# xpnpep1 X-prolyl aminopeptidase (aminopeptidase P) 1, soluble, Danio rerio

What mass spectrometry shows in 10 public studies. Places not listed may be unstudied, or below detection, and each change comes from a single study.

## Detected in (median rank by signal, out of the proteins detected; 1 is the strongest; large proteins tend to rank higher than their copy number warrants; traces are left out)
- sperm  no. 420 of 4700 (1 study)
- PAC2 cells  no. 1100 of 6400 (1 study)
- testis  no. 530 of 1100 (1 study)
- liver  no. 1200 of 5200 (1 study)
- atrium  no. 1200 of 5300 (1 study)
- embryo  no. 1100 of 3800 (1 study)
- ventricle  no. 1300 of 5000 (1 study)
- eye  no. 1000 of 2700 (1 study)
- endothelial cells  no. 1300 of 2000 (1 study)
- larval trunk  no. 2300 of 5700 (1 study)

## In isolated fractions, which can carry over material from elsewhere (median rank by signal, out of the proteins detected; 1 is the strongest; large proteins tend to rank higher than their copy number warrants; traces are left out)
- lens, cortex  no. 400 of 1600 (1 study)
- lens, nucleus  no. 440 of 1500 (1 study)